Title: Protein content of liver from juvenile female rhesus macaques (1 to 350 of 4901)

This dataset covers whole liver taken from juvenile female rhesus macaques of about 3 years, part of a proteome survey of many tissues across the macaque lifespan. Label-free data-independent acquisition mass spectrometry was used to measure the proteins.

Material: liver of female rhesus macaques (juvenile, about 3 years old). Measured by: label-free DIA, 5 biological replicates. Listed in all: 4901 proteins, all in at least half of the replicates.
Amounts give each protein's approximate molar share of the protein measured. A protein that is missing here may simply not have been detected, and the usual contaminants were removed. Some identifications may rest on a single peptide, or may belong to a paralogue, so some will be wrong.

GSTA3 (Glutathione S-transferase) [I0FR51]: 51000 ppm; HBB (Hemoglobin subunit epsilon 1) [F7AV81]: 48000 ppm; GLNC1 (Globin C1) [A0A1K0FU77]: 33000 ppm; A0A1D5Q7K7: 23000 ppm; F7HK90: 21000 ppm; BHMT2 (Betaine--homocysteine S-methyltransferase 2) [F6YK88]: 18000 ppm; F7HKV9: 17000 ppm; EGK_15803 (Albumin) [G7MT40]: 15000 ppm; CAT (Catalase) [G7NDL6]: 14000 ppm; CPS1 (Carbamoyl-phosphate synthase [ammonia], mitochondrial) [F7B8D5]: 14000 ppm; A0A1D5Q8M5: 10000 ppm; G7NEW8: 9100 ppm; LOC711061 (Alcohol dehydrogenase 1B (class I), beta polypeptide) [F6Y3T8]: 8900 ppm; GAPDH (Glyceraldehyde-3-phosphate dehydrogenase) [I2CWU4]: 8600 ppm; LOC700393 (Actin, cytoplasmic 1) [A0A1D5Q1A5]: 8300 ppm; SOD1 (Superoxide dismutase [Cu-Zn]) [H9FMP4]: 7700 ppm; A0A1D5Q690: 7000 ppm; ASS1 (Argininosuccinate synthase) [H9ESN2]: 7000 ppm; PEBP1 (Phosphatidylethanolamine-binding protein 1) [F5CI18]: 6900 ppm; ALDH2 (aldehyde dehydrogenase (NAD(+))) [F6USB4]: 6500 ppm; HMGCS2 (Hydroxymethylglutaryl-CoA synthase) [A0A1D5QMU4]: 6300 ppm; ADH4 (Alcohol dehydrogenase 4 (class II), pi polypeptide) [F7GMI7]: 6100 ppm; EEF1A1 (Elongation factor 1-alpha) [F7AW94]: 5700 ppm.
EGK_06583 (Hemoglobin epsilon chain) [G7NE40]: 5600 ppm; EPHX1 (Epoxide hydrolase) [H9FR41]: 5300 ppm; DCXR (L-xylulose reductase) [H9EWZ4]: 5000 ppm; HSPD1 (60 kDa heat shock protein, mitochondrial) [H9FTU5]: 5000 ppm; ACAA2 (3-ketoacyl-CoA thiolase, mitochondrial) [F6VM61]: 4900 ppm; ACADSB (Short/branched chain specific acyl-CoA dehydrogenase, mitochondrial) [F6Z097]: 4500 ppm; ATP5F1A (ATP synthase subunit alpha) [A0A1D5QD91]: 4400 ppm; AKR1C1 (Aldo-keto reductase family 1 member C1) [H9FQN9]: 4400 ppm; KRT8 (Keratin, type II cytoskeletal 8) [F6U9A3]: 4300 ppm; GLUD1 (Glutamate dehydrogenase 1, mitochondrial) [H9Z7V8]: 4200 ppm; A0A1D5RC92: 4100 ppm; ARG1 (Arginase) [F6ULL5]: 4000 ppm; CYP2C76 (Cytochrome P450) [D5FF20]: 3900 ppm; FABP1 (Fatty acid-binding protein, liver) [G7NAK6]: 3900 ppm; ALDH1A1 (aldehyde dehydrogenase (NAD(+))) [F6YY71]: 3900 ppm; A0A1D5R3S0: 3900 ppm; CMBL (Carboxymethylenebutenolidase homolog) [F7GKB9]: 3800 ppm; KRT18 (Keratin 18) [F6VBK4]: 3700 ppm; CES1 (Carboxylic ester hydrolase) [I2CTV6]: 3700 ppm; EGK_01542 (Heat shock 70 kDa protein 6) [G7MEA5]: 3500 ppm; F6WIE8: 3500 ppm; ATP5F1B (ATP synthase subunit beta) [F6SIE0]: 3400 ppm; P4HB (Protein disulfide-isomerase) [H9FV20]: 3400 ppm.
A0A1D5QZX6: 3300 ppm; AKR1D1 (Aldo-keto reductase family 1 member D1) [A0A1D5RJH1]: 3300 ppm; PCK2 (Phosphoenolpyruvate carboxykinase [GTP], mitochondrial) [F7E8L2]: 3300 ppm; PECR (Peroxisomal trans-2-enoyl-CoA reductase) [F7DTT0]: 3200 ppm; GSTM5 (Glutathione S-transferase) [H9EYF5]: 3200 ppm; H2BC10 (Histone H2B) [A0A1D5RH28]: 3100 ppm; TNLG8A (CD70 antigen) [A0A0U5EM75]: 3000 ppm; MDH2 (Malate dehydrogenase) [G7MNY8]: 3000 ppm; A0A1D5R944: 3000 ppm; UACA (Uveal autoantigen with coiled-coil domains and ankyrin repeats) [A0A1D5QSB8]: 3000 ppm; OTC (Ornithine transcarbamylase, mitochondrial) [F6ZKS9]: 2900 ppm; A0A1D5Q7W8: 2800 ppm; DECR1 (2,4-dienoyl-CoA reductase [(3E)-enoyl-CoA-producing], mitochondrial) [A0A1D5RBX4]: 2800 ppm; F7EZT6: 2800 ppm; CYB5A (Cytochrome b5) [A0A1D5Q2B7]: 2700 ppm; LOC114669765 (Sulfotransferase) [F6X606]: 2700 ppm; LOC710748 (Histone H3) [A0A1D5QT04]: 2700 ppm; GOT2 (Aspartate aminotransferase) [H9FT65]: 2600 ppm; ETFA (Electron transfer flavoprotein subunit alpha) [F7GP40]: 2600 ppm; SORD (Sorbitol dehydrogenase) [F6XVN0]: 2600 ppm; ALDH1B1 (aldehyde dehydrogenase (NAD(+))) [F7H5N9]: 2600 ppm; ACSL1 (Long-chain-fatty-acid--CoA ligase) [A0A1D5Q1A1]: 2600 ppm; ENO1 (phosphopyruvate hydratase) [I0FL72]: 2500 ppm.
PDIA3 (Protein disulfide-isomerase) [F6W4X0]: 2500 ppm; CYP2A23 (Cytochrome P450) [Q6GUR0]: 2500 ppm; DDT (D-dopachrome decarboxylase) [H9H305]: 2500 ppm; HRSP12 (2-iminobutanoate/2-iminopropanoate deaminase) [H9FNK5]: 2400 ppm; SLC25A43 (Solute carrier family 25 member 43) [F7GUA1]: 2400 ppm; RDH16 (Retinol dehydrogenase 16) [A0A1D5QPG1]: 2300 ppm; FAH (Fumarylacetoacetase) [F7HLF5]: 2300 ppm; UGT2B33 (UDP-glucuronosyltransferase 2B33) [Q9GLD9]: 2300 ppm; HSPA8 (Heat shock cognate 71 kDa protein) [F6RLH5]: 2300 ppm; MTHFD1 (C-1-tetrahydrofolate synthase, cytoplasmic) [A0A1D5QF17]: 2300 ppm; SELENBP1 (Methanethiol oxidase) [H9FCH1]: 2200 ppm; HSP90AB1 (Heat shock protein 90 alpha family class B member 1) [F7GST0]: 2200 ppm; MAT1A (S-adenosylmethionine synthase) [F7ACZ9]: 2200 ppm; F7BC73 (15-oxoprostaglandin 13-reductase): 2200 ppm; F6YVQ2: 2200 ppm; UGP2 (UTP--glucose-1-phosphate uridylyltransferase) [A0A1D5QVG3]: 2100 ppm; CBR3 (Carbonyl reductase (NADPH)) [H9EXS5]: 2100 ppm; ALDH6A1 (Methylmalonate-semialdehyde/malonate-semialdehyde dehydrogenase [acylating], mitochondrial) [F7E2B9]: 2100 ppm; LOC715623 (Aldo-keto reductase family 7 member A3) [F7HJV1]: 2100 ppm; CALR (Calreticulin) [G7NLC3]: 2000 ppm; F6RL33 (Ig-like domain-containing protein): 2000 ppm; TST (Sulfurtransferase) [F7ENR1]: 2000 ppm; DHRS4 (Dehydrogenase/reductase SDR family member 4) [H9F5A8]: 2000 ppm.
LDHA (L-lactate dehydrogenase) [F6R1N2]: 2000 ppm; AHCY (Adenosylhomocysteinase) [H9ES33]: 2000 ppm; FBP1 (Fructose-1,6-bisphosphatase 1) [F6YGC3]: 1900 ppm; AGXT (Alanine--glyoxylate aminotransferase) [F7F4Q3]: 1900 ppm; TF (Serotransferrin) [F7DHR8]: 1900 ppm; EGK_04742 (Isocitrate dehydrogenase [NADP]) [G7N8S7]: 1900 ppm; AOX1 (aldehyde oxidase) [I0FRB2]: 1900 ppm; MAOB (Amine oxidase) [F7D3H3]: 1900 ppm; LOC699585 (Family with sequence similarity 205 member A) [A0A1D5QDN8]: 1900 ppm; SOD2 (Superoxide dismutase [Mn], mitochondrial) [Q8HXP2]: 1900 ppm; A0A1D5Q0H4: 1800 ppm; EPHX2 (Bifunctional epoxide hydrolase 2) [H9FR42]: 1800 ppm; TPI1 (Triosephosphate isomerase) [H9ZD06]: 1700 ppm; ALDH1L1 (10-formyltetrahydrofolate dehydrogenase) [A0A1D5QNH6]: 1700 ppm; IVD (Isovaleryl-CoA dehydrogenase, mitochondrial) [A0A1D5QP50]: 1700 ppm; CYP3A7 (Cytochrome P450 3A) [F7EXH2]: 1700 ppm; CYP2C74 (Cytochrome P450 CYP2C74) [Q6GUQ7]: 1600 ppm; HSPA5 (Endoplasmic reticulum chaperone BIP) [F7C3R1]: 1600 ppm; EGK_20210 (Enoyl-CoA hydratase, mitochondrial) [G7N1G5]: 1600 ppm; ERICH3 (Quinone oxidoreductase) [F7GRD2]: 1600 ppm; EGK_12791 (Carboxylic ester hydrolase) [G7NPB8]: 1600 ppm; A0A1D5QYU3: 1600 ppm; SDHA (Succinate dehydrogenase [ubiquinone] flavoprotein subunit, mitochondrial) [H9ETF9]: 1500 ppm.
A0A1D5QP80: 1500 ppm; HPD (4-hydroxyphenylpyruvate dioxygenase) [F7GF23]: 1500 ppm; TRIM4 (RING-type E3 ubiquitin transferase) [A0A1D5QX36]: 1500 ppm; EGK_13500 (Cytochrome P450 3A) [G7MNS2]: 1500 ppm; CBR1 (Carbonyl reductase (NADPH)) [F7D1C5]: 1500 ppm; PRKDC (DNA-dependent protein kinase catalytic subunit) [F6SP41]: 1500 ppm; ETFB (Electron transfer flavoprotein subunit beta) [H9ETC5]: 1500 ppm; MDH1 (Malate dehydrogenase) [H9Z920]: 1400 ppm; EGK_07808 (IF rod domain-containing protein) [G7NGD7]: 1400 ppm; GSTO1 (Glutathione S-transferase omega) [F6SPY0]: 1400 ppm; MPST (Sulfurtransferase) [F7EJT9]: 1400 ppm; EGK_14307 (Protein disulfide-isomerase) [G7MN87]: 1400 ppm; H9Z595: 1400 ppm; PTMS (Parathymosin) [A0A1D5R9J3]: 1400 ppm; PPIB (Peptidyl-prolyl cis-trans isomerase) [F7HFK5]: 1400 ppm; COL6A2 (Collagen alpha-2(VI) chain) [F6XD59]: 1300 ppm; PGM1 (Phosphoglucomutase 1) [F7G9Y1]: 1300 ppm; HSD17B4 (Peroxisomal multifunctional enzyme type 2) [H9Z8E0]: 1300 ppm; BLVRB (Flavin reductase (NADPH)) [G7NLH4]: 1300 ppm; F7FLT9: 1300 ppm; Q9TS71 (CALRETICULIN=RUBELLA virus RNA binding protein): 1300 ppm; A0A1D5R907: 1300 ppm; ARHGEF11 (Rho guanine nucleotide exchange factor 11) [F7FKU2]: 1200 ppm.
TRIMCyp (Peptidyl-prolyl cis-trans isomerase A) [G9MAP5]: 1200 ppm; GSTZ1 (maleylacetoacetate isomerase) [A0A1D5QIL3]: 1200 ppm; SULT2A1 (Sulfotransferase) [F7HPF2]: 1200 ppm; EGK_13158 (Collagen alpha-1(VI) chain) [G7MMF4]: 1200 ppm; ENO3 (Beta-enolase) [F7E3W2]: 1200 ppm; COL1A2 (Collagen alpha-2(I) chain) [H9Z2D1]: 1200 ppm; CES2 (Carboxylic ester hydrolase) [A0A1D5RFH7]: 1200 ppm; PFN1 (Profilin) [F7H2A5]: 1200 ppm; ALDH1L2 (10-formyltetrahydrofolate dehydrogenase) [F6W9P8]: 1200 ppm; GATM (Glycine amidinotransferase) [G7MX82]: 1200 ppm; MT-CO2 (Cytochrome c oxidase subunit 2) [P98038]: 1200 ppm; PRDX6 (Peroxiredoxin-6) [F7F6H0]: 1200 ppm; CYP2B6 (Cytochrome P450 CYP2B30) [Q6GUQ8]: 1200 ppm; HIST1H1C (Histone H1.2) [H9FDB2]: 1200 ppm; PRDX2 (Peroxiredoxin-2) [G7NLB5]: 1200 ppm; ALDH4A1 (Multifunctional fusion protein) [G7MHB6]: 1100 ppm; F7G0J1: 1100 ppm; MARC2 (Mitochondrial amidoxime reducing component 2) [F6SCU0]: 1100 ppm; F1D882 (Anti-quaternary epitope monoclonal antibody heavy chain): 1100 ppm; UGT1A1 (UDP-glucuronosyltransferase) [F7GW18]: 1100 ppm; MEAK7 (MTOR-associated protein MEAK7) [F6YCU1]: 1100 ppm, found in 4 of 5; APOA1 (Apolipoprotein A-I) [F7FQM7]: 1100 ppm; CYP2C43 (Cytochrome P450) [Q53TY7]: 1100 ppm.
PC (Pyruvate carboxylase) [F6SC45]: 1100 ppm; F7BA07: 1100 ppm; GLYAT (Glycine N-acyltransferase-like protein) [F7HA37]: 1100 ppm; PHB2 (Prohibitin) [H9FPI0]: 1100 ppm; MACF1 (Microtubule actin crosslinking factor 1) [A0A1D5QD28]: 1100 ppm; EGK_18791 (Onconeuronal antigen Ma2) [G7N0R3]: 1100 ppm; CYP27A1 (Cytochrome P450 family 27 subfamily A member 1) [F7HD06]: 1100 ppm; UGDH (UDP-glucose 6-dehydrogenase) [A0A1D5Q620]: 1000 ppm; DHRS1 (Dehydrogenase/reductase SDR family member 1) [F6TF03]: 1000 ppm; EGK_16444 (Tetratricopeptide repeat protein 33) [G7MV51]: 1000 ppm; YWHAE (14-3-3 protein epsilon) [A0A1D5Q9M4]: 1000 ppm; ESD (S-formylglutathione hydrolase) [H9FR54]: 990 ppm; F6W0E5: 990 ppm; HADH (Hydroxyacyl-coenzyme A dehydrogenase, mitochondrial) [F7DIX8]: 990 ppm; F7H1H7: 980 ppm; TRAP1 (Heat shock protein 75 kDa, mitochondrial) [F7EHQ6]: 980 ppm; A0A1D5QNS3: 980 ppm; EGK_13536 (Transferrin receptor protein 2) [G7MNV2]: 980 ppm; HADHA (Trifunctional enzyme subunit alpha, mitochondrial) [I0FL67]: 970 ppm; SUCLG2 (Succinate--CoA ligase [GDP-forming] subunit beta, mitochondrial) [F6Y3Q6]: 960 ppm; EGK_17828 (Isocitrate dehydrogenase [NADP]) [G7MVX9]: 960 ppm; GNMT (Glycine N-methyltransferase) [F7CZP8]: 960 ppm; HAAO (3-hydroxyanthranilate 3,4-dioxygenase) [G7N9Y6]: 960 ppm.
SERPINA1 (Alpha-1-antitrypsin) [F6SEN6]: 950 ppm; EGK_04613 (Collagen alpha-1(III) chain) [G7N8H3]: 930 ppm; VIM (Vimentin) [G7N1N6]: 930 ppm; A0A1D5QPJ7: 930 ppm; LAP3 (Cytosol aminopeptidase) [F6TQJ2]: 920 ppm; UQCRC1 (Cytochrome b-c1 complex subunit 1, mitochondrial) [F6PJS7]: 920 ppm; A0A1D5R2N7: 910 ppm; EGK_13649 (Argininosuccinate lyase) [G7MP38]: 900 ppm; GALK1 (Galactokinase) [F7DF76]: 900 ppm; F7HAW1: 900 ppm; A0A1D5Q9B4: 900 ppm; Q9GLE0 (UDP-glucuronosyltransferase): 900 ppm; MAOA (Amine oxidase) [F7D3I3]: 900 ppm; EMILIN1 (Ketohexokinase) [F7GPR3]: 890 ppm; AKR1E2 (1,5-anhydro-D-fructose reductase) [H9F4V2]: 870 ppm; DAK (Triokinase/FMN cyclase) [H9EV13]: 860 ppm; EGK_07926 (Fructose-1,6-bisphosphatase isozyme 2) [G7NF35]: 860 ppm; EGK_07584 (Transitional endoplasmic reticulum ATPase) [G7NFE9]: 850 ppm; GSTM2 (Glutathione S-transferase) [H9EYX9]: 850 ppm; EGK_14568 (Histone H2B) [G7MR45]: 850 ppm; CYP2D6 (Cytochrome P450) [Q6GUQ5]: 850 ppm; EHHADH (Peroxisomal bifunctional enzyme) [F7GFA8]: 840 ppm; DONSON (ATP synthase peripheral stalk subunit OSCP, mitochondrial) [F6S4N7]: 840 ppm.
F7HQD3: 840 ppm; F6TVL9: 800 ppm; F7GMW9: 800 ppm; DBI (Acyl-CoA-binding protein) [A0A1D5QD17]: 800 ppm; NME2 (Nucleoside diphosphate kinase) [F7H6X2]: 790 ppm; ACO1 (Cytoplasmic aconitate hydratase) [F7HA06]: 790 ppm; PRDX5 (Peroxiredoxin-5) [H9H3L9]: 790 ppm; EGK_13841 (Heterogeneous nuclear ribonucleoproteins A2/B1) [G7MLM6]: 790 ppm; A0A1D5Q732: 790 ppm; F7HUG3: 770 ppm; FASN (Fatty acid synthase) [F6PYE7]: 770 ppm; A0A1D5QRL3: 760 ppm; F7HJS5: 750 ppm; A0A1D5QNU8: 750 ppm; F7C0H2: 740 ppm; ACADVL (Very long-chain specific acyl-CoA dehydrogenase, mitochondrial) [F7D0Y3]: 740 ppm; EEF2 (Elongation factor 2) [A0A1D5QQX5]: 740 ppm; PCBP1 (Poly(rC)-binding protein 1) [G7NA92]: 740 ppm; F6XW61: 730 ppm; SLC25A3 (Solute carrier family 25 member 3) [F6VER2]: 730 ppm; F7HTW4: 730 ppm; PIPOX (Peroxisomal sarcosine oxidase) [F6XXQ3]: 730 ppm; GOT1 (Aspartate aminotransferase) [H9EVG6]: 720 ppm.
LOC106999361 (Dehydrogenase/reductase (SDR family) member 4) [F7HT02]: 720 ppm; FH (Fumarate hydratase, mitochondrial) [F6VWV9]: 710 ppm; HSD17B6 (17-beta-hydroxysteroid dehydrogenase type 6) [F7A368]: 690 ppm; A0A1D5QVT4: 690 ppm; EGK_12568 (medium-chain acyl-CoA ligase) [G7NPY5]: 690 ppm; CYP2C18 (unspecific monooxygenase) [E0V8I5]: 690 ppm; AGXT2 (Alanine--glyoxylate aminotransferase 2, mitochondrial) [F7GZ11]: 690 ppm; ACAT2 (Acetyl-CoA acetyltransferase 2) [F6TAZ6]: 690 ppm; SLC25A13 (Electrogenic aspartate/glutamate antiporter SLC25A13, mitochondrial) [A0A1D5QP46]: 680 ppm; G7N6Y5 (Glycerol-3-phosphate dehydrogenase [NAD(+)]): 680 ppm; GRHPR (Glyoxylate reductase/hydroxypyruvate reductase) [H9G201]: 680 ppm; ATP6 (ATP synthase subunit a) [A0A088CFX3]: 680 ppm, found in 4 of 5; PAH (Phenylalanine-4-hydroxylase) [A0A1D5QG49]: 680 ppm; ALDH7A1 (Alpha-aminoadipic semialdehyde dehydrogenase) [H9FV16]: 670 ppm; LOC705178 (Cytochrome b-c1 complex subunit Rieske, mitochondrial) [F6V7Y3]: 670 ppm; MX2 (Interferon-induced GTP-binding protein Mx2) [A1E2I5]: 660 ppm; ACAT1 (Acetyl-CoA acetyltransferase, mitochondrial) [F6XC62]: 660 ppm; ABHD14B (Putative protein-lysine deacylase ABHD14B) [F7CU68]: 650 ppm; I2CUW4: 650 ppm; REEP6 (Receptor expression-enhancing protein) [I0FWF5]: 650 ppm; PRDX3 (Thioredoxin-dependent peroxide reductase, mitochondrial) [A0A1D5Q4H6]: 650 ppm; RPS3 (Small ribosomal subunit protein uS3) [F7A782]: 650 ppm; AK3 (Adenylate kinase 3) [F7H3S6]: 640 ppm.
FMO3 (Dimethylaniline monooxygenase [N-oxide-forming] 3) [F7HQX7]: 640 ppm; IFITM10 (Cathepsin D) [F7H7Y3]: 630 ppm; EGK_11181 (long-chain-fatty-acid--CoA ligase) [G7NP31]: 630 ppm; GPX1 (Glutathione peroxidase) [F7GVP7]: 630 ppm; EGK_15959 (Microsomal triglyceride transfer protein large subunit) [G7MTH9]: 630 ppm; PCBD1 (Pterin-4-alpha-carbinolamine dehydratase) [A0A1D5RCE3]: 630 ppm; ATP5PD (ATP synthase peripheral stalk subunit d, mitochondrial) [F6PTU2]: 630 ppm; QDPR (Dihydropteridine reductase) [F6TQR0]: 630 ppm; A0A1D5Q5I8: 620 ppm; ADH5 (S-(hydroxymethyl)glutathione dehydrogenase) [A0A1D5Q1R6]: 620 ppm; A0A1I7Q478: 620 ppm; COL6A3 (Collagen alpha-3(VI) chain) [F7AG99]: 620 ppm; EGK_06873 (Adrenal ferredoxin) [G7NBZ7]: 620 ppm; TGM2 (Protein-glutamine gamma-glutamyltransferase 2) [F6ZTT6]: 620 ppm; ACADS (Short-chain specific acyl-CoA dehydrogenase, mitochondrial) [F6TRA8]: 620 ppm; AHNAK (AHNAK nucleoprotein) [F6S2X3]: 610 ppm; ACAD11 (Acyl-CoA dehydrogenase family member 11) [F7DF58]: 610 ppm; MGST2 (Microsomal glutathione S-transferase 2) [F6RJ20]: 610 ppm; NASP (Nuclear autoantigenic sperm protein) [F7F508]: 610 ppm; EGK_00311 (NADP-dependent oxidoreductase domain-containing protein) [G7MHC1]: 610 ppm; ALAD (Delta-aminolevulinic acid dehydratase) [H9EVD3]: 610 ppm; EGK_07490 (palmitoyl-CoA hydrolase) [G7NEX1]: 610 ppm; HIST1H4H (Histone H4) [H9FCA9]: 600 ppm.
GPI (Glucose-6-phosphate isomerase) [F6TLQ6]: 590 ppm; NDUFA4 (Cytochrome c oxidase subunit NDUFA4) [G7MLT0]: 590 ppm; RRBP1 (Ribosome-binding protein 1) [F6TEB4]: 580 ppm; KIF23 (Kinesin-like protein) [A0A1D5R7P0]: 580 ppm; ABAT (4-aminobutyrate aminotransferase) [A0A1D5QSB1]: 580 ppm; F6Z2W4: 570 ppm; PSAP (Prosaposin) [F7F380]: 570 ppm; EGK_11991 (Alpha/beta hydrolase fold-3 domain-containing protein) [G7MJH4]: 570 ppm; A0A1D5QSQ7: 570 ppm; F6UEQ4: 560 ppm; EGK_12957 (Peptidase S1 domain-containing protein) [G7NQN4]: 560 ppm; A0A1D5QBY1: 560 ppm; CRYL1 (L-gulonate 3-dehydrogenase) [F6S471]: 560 ppm; EGK_21185 (NAD(P) transhydrogenase, mitochondrial) [G8F1B8]: 560 ppm; H9H2N4: 560 ppm; ANXA6 (Annexin) [H9YVM9]: 550 ppm; OAT (Ornithine aminotransferase) [F7BGE6]: 550 ppm; NIPSNAP1 (Nipsnap homolog 1) [H9G114]: 550 ppm; AK2 (Adenylate kinase 2, mitochondrial) [A0A1D5QK39]: 550 ppm; RPN1 (Dolichyl-diphosphooligosaccharide--protein glycosyltransferase subunit 1) [F7HFE5]: 540 ppm; EGK_16626 (Dimethylglycine dehydrogenase, mitochondrial) [G7MUU4]: 540 ppm; SFXN1 (Sidoreflexin) [F7DBC0]: 540 ppm; FTCD (Formimidoyltransferase-cyclodeaminase) [F6X689]: 540 ppm.
ALDH8A1 (2-aminomuconic semialdehyde dehydrogenase) [G7MQB3]: 540 ppm; F7C7H6: 540 ppm; HSPA9 (Stress-70 protein, mitochondrial) [H9FTU4]: 540 ppm; BDH1 (D-beta-hydroxybutyrate dehydrogenase, mitochondrial) [G7MKG3]: 540 ppm; PHGDH (D-3-phosphoglycerate dehydrogenase) [F7DRL6]: 530 ppm; EGK_14986 (Methylmalonyl-CoA mutase, mitochondrial) [G7MPJ0]: 530 ppm; SLC25A12 (Calcium-binding mitochondrial carrier protein Aralar1) [F7F2U3]: 530 ppm; TUFM (Elongation factor Tu) [F7ELD6]: 530 ppm; G7MLU9: 520 ppm; RPS27A (Ubiquitin-ribosomal protein eS31 fusion protein) [F6Q836]: 520 ppm; CALM3 (EF-hand calcium-binding domain-containing protein 11) [F7F3L5]: 520 ppm; LOC106996346 (Small ribosomal subunit protein uS2) [F6U6B5]: 520 ppm; AGL (Glycogen debranching enzyme) [F7EAR8]: 520 ppm; SNX17 (Sorting nexin-17) [A0A1D5QIM9]: 520 ppm; SCP2 (Sterol carrier protein 2) [F6YE32]: 520 ppm; CFL1 (Cofilin 1) [A0A1D5QNJ4]: 520 ppm; XDH (Xanthine dehydrogenase/oxidase) [F6ZX14]: 520 ppm; PGRMC2 (Membrane-associated progesterone receptor component 2) [H9F5N4]: 510 ppm; EGK_13499 (Cytochrome P450 3A) [G7MNS1]: 510 ppm; PCCB (Propionyl-CoA carboxylase beta chain, mitochondrial) [A0A1D5QZE8]: 510 ppm; CYP2C93 (Cytochrome P450 family 2 subfamily C member 8) [F7H678]: 510 ppm; SDHB (Succinate dehydrogenase [ubiquinone] iron-sulfur subunit, mitochondrial) [A0A1D5QLV3]: 510 ppm; TPM3 (Tropomyosin alpha-3 chain isoform 4) [H9EN02]: 500 ppm.
PCCA (Propionyl-CoA carboxylase alpha chain, mitochondrial) [G7NJJ6]: 500 ppm; A0A1D5Q558: 500 ppm; HNRNPK (Heterogeneous nuclear ribonucleoprotein K) [F6VJH6]: 500 ppm; CYCS (Cytochrome c) [G7MPT8]: 500 ppm; QPRT (Nicotinate-nucleotide pyrophosphorylase [carboxylating]) [A0A1D5RE81]: 490 ppm; UQCRC2 (Ubiquinol-cytochrome c reductase core protein II) [F6QWF3]: 490 ppm; PKLR (Pyruvate kinase) [F7FI39]: 490 ppm; PSAT1 (Phosphoserine aminotransferase) [F7H2J8]: 480 ppm; A0A1D5R456: 480 ppm; A0A1D5QCV8: 480 ppm; A0A1D5QAJ7: 470 ppm; RAB1B (small monomeric GTPase) [H9EQD3]: 470 ppm; ACTA2 (Actin, cytoplasmic 1) [F7HJJ8]: 470 ppm; RPLP2 (Large ribosomal subunit protein P2) [F7BM66]: 470 ppm; EGK_08523 (Medium-chain acyl-CoA ligase ACSF2, mitochondrial) [G7NHG6]: 470 ppm; PCBP2 (Poly(rC) binding protein 2) [F7HME5]: 460 ppm; STK11 (ATP synthase F(1) complex subunit delta, mitochondrial) [F7ERL9]: 460 ppm; MYH9 (Myosin-9) [H9EU84]: 460 ppm; TGFBI (Transforming growth factor-beta-induced protein ig-h3) [F6YTU1]: 450 ppm; SHMT2 (Serine hydroxymethyltransferase) [A0A1D5RKP0]: 450 ppm; ACOT13 (Acyl-coenzyme A thioesterase 13) [F6PMY5]: 450 ppm; NOTO (Notochord homeobox) [A0A1D5Q6A6]: 450 ppm; COX5A (Cytochrome c oxidase subunit 5A, mitochondrial) [G7MYC6]: 450 ppm.
ECI1 (Enoyl-CoA delta isomerase 1, mitochondrial) [F6QGV0]: 450 ppm; GSTP1 (Glutathione S-transferase) [H9Z845]: 450 ppm; EGK_21590 (Cytochrome P450 2E1) [G8F199]: 450 ppm; A0A1D5R2D6: 450 ppm; EGK_04825 (Aspartyl aminopeptidase) [G7N900]: 450 ppm.

The urea cycle is well represented, with carbamoyl-phosphate synthase 1, argininosuccinate synthase and arginase among the leading proteins. Other hepatocyte hallmarks also appear near the top, including betaine-homocysteine methyltransferase, alcohol dehydrogenases, liver fatty-acid-binding protein, catalase and glutathione S-transferase. Haemoglobin reflects the organ's blood content, while albumin is made by hepatocytes and also circulates in blood.